Title: Protein kinase C substrate 80K-H (PRKCSH) in Chlorocebus sabaeus

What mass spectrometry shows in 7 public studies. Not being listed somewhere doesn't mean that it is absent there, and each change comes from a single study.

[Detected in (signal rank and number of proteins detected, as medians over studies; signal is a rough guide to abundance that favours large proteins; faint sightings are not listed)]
- Vero E6 cells (Chlorocebus sabaeus with Severe acute respiratory syndrome coronavirus 2): #300 of 2900 (6 studies, 190 to 2900)
- COS-7 cells: #520 of 7900 (1 study)
- Vero E6 cells: #1600 of 5100 (2 studies, 150 to 2900)